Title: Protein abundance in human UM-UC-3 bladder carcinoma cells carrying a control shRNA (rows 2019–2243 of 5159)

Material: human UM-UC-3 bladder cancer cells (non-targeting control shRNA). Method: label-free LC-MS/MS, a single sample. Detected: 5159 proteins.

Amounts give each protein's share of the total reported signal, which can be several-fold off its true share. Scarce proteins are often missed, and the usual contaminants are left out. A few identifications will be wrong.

rank	gene	protein name	share (ppm)
2019	IKBIP	Inhibitor of nuclear factor kappa-B kinase-interacting protein	51
2020	RRAS2	Ras-related protein R-Ras2	51
2021	RNF213	E3 ubiquitin-protein ligase RNF213	51
2022	ECT2	Protein ECT2	51
2023	PDE12	2',5'-phosphodiesterase 12	51
2024	NOP9	Nucleolar protein 9	51
2025	SNX27	Sorting nexin-27	51
2026	CDC23	Cell division cycle protein 23 homolog	51
2027	APPL1	DCC-interacting protein 13-alpha	51
2028	HEBP2	Heme-binding protein 2	51
2029	S100A13	Protein S100-A13	51
2030	SMARCA1	SWI/SNF-related matrix-associated actin-dependent regulator of chromatin subfamily A member 1	51
2031	VPS53	Vacuolar protein sorting-associated protein 53 homolog	51
2032	DCTN4	Dynactin subunit 4	51
2033	DERL1	Derlin-1	51
2034	GGCT	Gamma-glutamylcyclotransferase	51
2035	MRPL47	Large ribosomal subunit protein uL29m	51
2036	MRPL13	Large ribosomal subunit protein uL13m	51
2037	SMAD2	Mothers against decapentaplegic homolog 2	50
2038	THG1L	Probable tRNA(His) guanylyltransferase	50
2039	RNF181	E3 ubiquitin-protein ligase RNF181	50
2040	ALG2	Alpha-1,3/1,6-mannosyltransferase ALG2	50
2041	AK6	Adenylate kinase isoenzyme 6	50
2042	GALNT2	Polypeptide N-acetylgalactosaminyltransferase 2	50
2043	YY1	Transcriptional repressor protein YY1	50
2044	DHFR	Dihydrofolate reductase	50
2045	EXOC7	Exocyst complex component 7	50
2046	CLNS1A	Methylosome subunit pICln	50
2047	MRPS5	Small ribosomal subunit protein uS5m	50
2048	TRUB1	Pseudouridylate synthase TRUB1	50
2049	YRDC	Threonylcarbamoyl-AMP synthase	50
2050	NOC4L	Nucleolar complex protein 4 homolog	50
2051	NT5C2	Cytosolic purine 5'-nucleotidase	50
2052	THOC1	THO complex subunit 1	50
2053	GATAD2A	Transcriptional repressor p66-alpha	49
2054	CHP1	Calcineurin B homologous protein 1	49
2055	CAPN7	Calpain-7	49
2056	IPO11	Importin-11	49
2057	TUBGCP3	Gamma-tubulin complex component 3	49
2058	SCO1	Protein SCO1 homolog, mitochondrial	49
2059	SNX9	Sorting nexin-9	49
2060	BCAS2	Pre-mRNA-splicing factor SPF27	49
2061	OGFOD1	Prolyl 3-hydroxylase OGFOD1	49
2062	SF3B4	Splicing factor 3B subunit 4	49
2063	ALAS1	5-aminolevulinate synthase, non-specific, mitochondrial	49
2064	TRAM1	Translocating chain-associated membrane protein 1	49
2065	COA3	Cytochrome c oxidase assembly factor 3 homolog, mitochondrial	49
2066	PPIL1	Peptidyl-prolyl cis-trans isomerase-like 1	49
2067	RAB2B	Ras-related protein Rab-2B	49
2068	COX5A	Cytochrome c oxidase subunit 5A, mitochondrial	49
2069	ATG7	Ubiquitin-like modifier-activating enzyme ATG7	49
2070	GNG12	Guanine nucleotide-binding protein G(I)/G(S)/G(O) subunit gamma-12	49
2071	MTRR	Methionine synthase reductase	49
2072	EMC7	Endoplasmic reticulum membrane protein complex subunit 7	49
2073	GIT1	ARF GTPase-activating protein GIT1	49
2074	APOO	MICOS complex subunit MIC26	49
2075	MAN2A1	Alpha-mannosidase 2	49
2076	YME1L1	ATP-dependent zinc metalloprotease YME1L1	49
2077	MRI1	Methylthioribose-1-phosphate isomerase	49
2078	ATP6AP2	Renin receptor	49
2079	BCAP29	B-cell receptor-associated protein 29	49
2080	C11orf98	Uncharacterized protein C11orf98	49
2081	USP22	Ubiquitin carboxyl-terminal hydrolase 22	49
2082	LAMP2	Lysosome-associated membrane glycoprotein 2	49
2083	SURF4	Surfeit locus protein 4	49
2084	KPNA6	Importin subunit alpha-7	49
2085	PPA2	Inorganic pyrophosphatase 2, mitochondrial	49
2086	OCIAD1	OCIA domain-containing protein 1	48
2087	NOL9	Polynucleotide 5'-hydroxyl-kinase NOL9	48
2088	SCP2	Sterol carrier protein 2	48
2089	PPM1F	Protein phosphatase 1F	48
2090	CGGBP1	CGG triplet repeat-binding protein 1	48
2091	MYADM	Myeloid-associated differentiation marker	48
2092	NUDCD2	NudC domain-containing protein 2	48
2093	CYP51A1	Lanosterol 14-alpha demethylase	48
2094	BUD31	Protein BUD31 homolog	48
2095	LSM2	U6 snRNA-associated Sm-like protein LSm2	48
2096	CCDC6	Coiled-coil domain-containing protein 6	48
2097	POFUT1	GDP-fucose protein O-fucosyltransferase 1	48
2098	EIF2AK2	Interferon-induced, double-stranded RNA-activated protein kinase	48
2099	TMED4	Transmembrane emp24 domain-containing protein 4	48
2100	EXOSC9	Exosome complex component RRP45	48
2101	UBE2G1	Ubiquitin-conjugating enzyme E2 G1	48
2102	TTK	Dual specificity protein kinase TTK	48
2103	RAD21	Double-strand-break repair protein rad21 homolog	48
2104	NMES1	Normal mucosa of esophagus-specific gene 1 protein	48
2105	RBM27	RNA-binding protein 27	48
2106	NDUFB11	NADH dehydrogenase [ubiquinone] 1 beta subcomplex subunit 11, mitochondrial	48
2107	NDC1	Nucleoporin NDC1	48
2108	WDR70	WD repeat-containing protein 70	48
2109	RPS27L	Ribosomal protein eS27-like	47
2110	CHEK1	Serine/threonine-protein kinase Chk1	47
2111	RNF2	E3 ubiquitin-protein ligase RING2	47
2112	AARSD1	Alanyl-tRNA editing protein Aarsd1	47
2113	CETN2	Centrin-2	47
2114	CRNKL1	Crooked neck-like protein 1	47
2115	MLEC	Malectin	47
2116	SIN3A	Paired amphipathic helix protein Sin3a	47
2117	RNF214	RING finger protein 214	47
2118	NLN	Neurolysin, mitochondrial	47
2119	AP3S1	AP-3 complex subunit sigma-1	47
2120	PSMG2	Proteasome assembly chaperone 2	47
2121	PSME4	Proteasome activator complex subunit 4	47
2122	PPP4C	Serine/threonine-protein phosphatase 4 catalytic subunit	47
2123	DDAH1	N(G),N(G)-dimethylarginine dimethylaminohydrolase 1	47
2124	FAM136A	Protein FAM136A	47
2125	ASCC1	Activating signal cointegrator 1 complex subunit 1	47
2126	LUC7L3	Luc7-like protein 3	47
2127	COA7	Cytochrome c oxidase assembly factor 7	47
2128	SLC35A4	SLC35A4 upstream open reading frame protein	47
2129	CPSF2	Cleavage and polyadenylation specificity factor subunit 2	47
2130	SUCLG1	Succinate--CoA ligase [ADP/GDP-forming] subunit alpha, mitochondrial	47
2131	MRPL9	Large ribosomal subunit protein bL9m	47
2132	TRAPPC4	Trafficking protein particle complex subunit 4	47
2133	PARD3	Partitioning defective 3 homolog	47
2134	PPP6C	Serine/threonine-protein phosphatase 6 catalytic subunit	46
2135	BID	BH3-interacting domain death agonist	46
2136	FANCI	Fanconi anemia group I protein	46
2137	WDR5	WD repeat-containing protein 5	46
2138	VAMP2	Vesicle-associated membrane protein 2	46
2139	TAB1	TGF-beta-activated kinase 1 and MAP3K7-binding protein 1	46
2140	CUL3	Cullin-3	46
2141	EED	Polycomb protein EED	46
2142	DNAJC2	DnaJ homolog subfamily C member 2	46
2143	COX6C	Cytochrome c oxidase subunit 6C	46
2144	AKR7A2	Aflatoxin B1 aldehyde reductase member 2	46
2145	PPAN	Suppressor of SWI4 1 homolog	46
2146	PACSIN2	Protein kinase C and casein kinase substrate in neurons protein 2	46
2147	RNASEH2B	Ribonuclease H2 subunit B	46
2148	RAB13	Ras-related protein Rab-13	46
2149	SLC4A1AP	Kanadaptin	46
2150	KNSTRN	Small kinetochore-associated protein	46
2151	HMBS	Porphobilinogen deaminase	46
2152	ITGAV	Integrin alpha-V	46
2153	GFUS	GDP-L-fucose synthase	46
2154	NGDN	Neuroguidin	46
2155	ADD2	Beta-adducin	46
2156	PIP4K2B	Phosphatidylinositol 5-phosphate 4-kinase type-2 beta	46
2157	MRPL45	Large ribosomal subunit protein mL45	46
2158	YARS2	Tyrosine--tRNA ligase, mitochondrial	46
2159	MTA1	Metastasis-associated protein MTA1	45
2160	CD2AP	CD2-associated protein	45
2161	CBX1	Chromobox protein homolog 1	45
2162	VIRMA	Protein virilizer homolog	45
2163	TP53BP1	TP53-binding protein 1	45
2164	DNAJB12	DnaJ homolog subfamily B member 12	45
2165	UBE2S	Ubiquitin-conjugating enzyme E2 S	45
2166	PARN	Poly(A)-specific ribonuclease PARN	45
2167	UBL4A	Ubiquitin-like protein 4A	45
2168	MRPS24	Small ribosomal subunit protein uS3m	45
2169	UFD1	Ubiquitin recognition factor in ER-associated degradation protein 1	45
2170	NOC3L	Nucleolar complex protein 3 homolog	45
2171	PSAP	Prosaposin	45
2172	S100A11	Protein S100-A11	45
2173	DPM1	Dolichol-phosphate mannosyltransferase subunit 1	45
2174	TIMELESS	Protein timeless homolog	45
2175	RBM26	RNA-binding protein 26	45
2176	ATP5MJ	ATP synthase F(0) complex subunit j, mitochondrial	45
2177	ANO6	Anoctamin-6	45
2178	AKT2	RAC-beta serine/threonine-protein kinase	45
2179	HDAC1	Histone deacetylase 1	45
2180	BRAT1	Integrator complex assembly factor BRAT1	45
2181	SPTLC1	Serine palmitoyltransferase 1	45
2182	POLR1C	DNA-directed RNA polymerases I and III subunit RPAC1	45
2183	NDUFA6	NADH dehydrogenase [ubiquinone] 1 alpha subcomplex subunit 6	45
2184	PPP4R2	Serine/threonine-protein phosphatase 4 regulatory subunit 2	45
2185	EXOSC6	Exosome complex component MTR3	45
2186	SH3BGRL	Adapter SH3BGRL	45
2187	PHIP	PH-interacting protein	44
2188	SCYL1	N-terminal kinase-like protein	44
2189	ARL1	ADP-ribosylation factor-like protein 1	44
2190	UBE4B	Ubiquitin conjugation factor E4 B	44
2191	C8orf33	UPF0488 protein C8orf33	44
2192	HAT1	Histone acetyltransferase type B catalytic subunit	44
2193	CIAO1	Probable cytosolic iron-sulfur protein assembly protein CIAO1	44
2194	STRN	Striatin	44
2195	MAP1S	Microtubule-associated protein 1S	44
2196	BLMH	Bleomycin hydrolase	44
2197	ZC3H18	Zinc finger CCCH domain-containing protein 18	44
2198	EXOSC8	Exosome complex component RRP43	44
2199	OGFR	Opioid growth factor receptor	44
2200	MRPS2	Small ribosomal subunit protein uS2m	44
2201	PAPSS1	Bifunctional 3'-phosphoadenosine 5'-phosphosulfate synthase 1	44
2202	REPS1	RalBP1-associated Eps domain-containing protein 1	44
2203	ADAM9	Disintegrin and metalloproteinase domain-containing protein 9	44
2204	EDIL3	EGF-like repeat and discoidin I-like domain-containing protein 3	44
2205	PRPF38A	Pre-mRNA-splicing factor 38A	44
2206	TCF12	Transcription factor 12	44
2207	PPCS	Phosphopantothenate--cysteine ligase	44
2208	ABCD3	ATP-binding cassette sub-family D member 3	44
2209	TACO1	Translational activator of cytochrome c oxidase 1	44
2210	MCFD2	Multiple coagulation factor deficiency protein 2	44
2211	TMBIM6	Bax inhibitor 1	44
2212	GNL3L	Guanine nucleotide-binding protein-like 3-like protein	44
2213	CCDC86	Coiled-coil domain-containing protein 86	44
2214	SEC62	Translocation protein SEC62	43
2215	GAPVD1	GTPase-activating protein and VPS9 domain-containing protein 1	43
2216	WRAP53	Telomerase Cajal body protein 1	43
2217	WDR74	WD repeat-containing protein 74	43
2218	CKAP2	Cytoskeleton-associated protein 2	43
2219	DDX43	Probable ATP-dependent RNA helicase DDX43	43
2220	MED17	Mediator of RNA polymerase II transcription subunit 17	43
2221	CHAF1A	Chromatin assembly factor 1 subunit A	43
2222	GYS1	Glycogen [starch] synthase, muscle	43
2223	NDUFA5	NADH dehydrogenase [ubiquinone] 1 alpha subcomplex subunit 5	43
2224	NUP54	Nucleoporin p54	43
2225	NELFCD	Negative elongation factor C/D	43
2226	BCAT1	Branched-chain-amino-acid aminotransferase, cytosolic	43
2227	AAMDC	Mth938 domain-containing protein	43
2228	GPD2	Glycerol-3-phosphate dehydrogenase, mitochondrial	43
2229	GSK3B	Glycogen synthase kinase-3 beta	43
2230	RCL1	RNA 3'-terminal phosphate cyclase-like protein	43
2231	TRAF2	TNF receptor-associated factor 2	43
2232	ELOVL1	Very long chain fatty acid elongase 1	43
2233	OTUD4	OTU domain-containing protein 4	43
2234	DAD1	Dolichyl-diphosphooligosaccharide--protein glycosyltransferase subunit DAD1	43
2235	SMN1	Survival motor neuron protein	43
2236	SLC16A1	Monocarboxylate transporter 1	43
2237	ACSL1	Long-chain-fatty-acid--CoA ligase 1	43
2238	NCBP3	Nuclear cap-binding protein subunit 3	43
2239	SCAMP3	Secretory carrier-associated membrane protein 3	43
2240	POP4	Ribonuclease P protein subunit p29	43
2241	STAG1	Cohesin subunit SA-1	43
2242	LAMTOR1	Ragulator complex protein LAMTOR1	43
2243	CCDC90B	Coiled-coil domain-containing protein 90B, mitochondrial	43